== Homo sapiens TMPRSS11B Transmembrane protease serine 11B ==

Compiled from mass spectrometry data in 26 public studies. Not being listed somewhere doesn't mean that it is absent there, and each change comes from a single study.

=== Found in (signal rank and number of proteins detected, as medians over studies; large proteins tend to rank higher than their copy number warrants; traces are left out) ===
• sputum | no. 260 of 1900 (2 studies, 220 to 300)
• uterine fluid | no. 390 of 2400 (1 study)
• saliva (microbial community with Homo sapiens) | no. 300 of 1100 (1 study)
• cervix | no. 230 of 460 (1 study)
• esophagus | no. 640 of 2100 (5 studies, 350 to 1700)
• saliva | no. 480 of 830 (4 studies, 220 to 510)
• amniotic fluid cells | no. 720 of 1800 (3 studies, 49 to 820)
• esophageal epithelium | no. 1300 of 2500 (1 study)
• granulosa cells | no. 2400 of 5700 (1 study)
• skin organoid epidermis | no. 4200 of 7100 (1 study)

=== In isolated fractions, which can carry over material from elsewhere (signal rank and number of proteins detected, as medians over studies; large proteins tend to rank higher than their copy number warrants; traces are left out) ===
• saliva, extracellular vesicles | no. 130 of 1100 (1 study)
• amniotic fluid, extracellular vesicles | no. 240 of 3400 (3 studies, 110 to 510)
• urine, extracellular vesicles | no. 380 of 1500 (1 study)
• bronchial epithelial cells, mucus | no. 980 of 4000 (1 study)

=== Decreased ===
• active eosinophilic esophagitis vs controls without active disease [esophageal biopsies from people]: 6.1× (n=15)
• Barrett's esophagus vs normal esophagus [esophageal biopsies from humans]: 3.1× (n=5)
• eosinophilic esophagitis vs healthy control [esophageal epithelial biopsies from adults]: 1.6× (n=10)
• 0.22 um filtration vs non-processed [stimulated whole saliva pooled from healthy adult volunteers]: quantified only in Non-processed (n=3)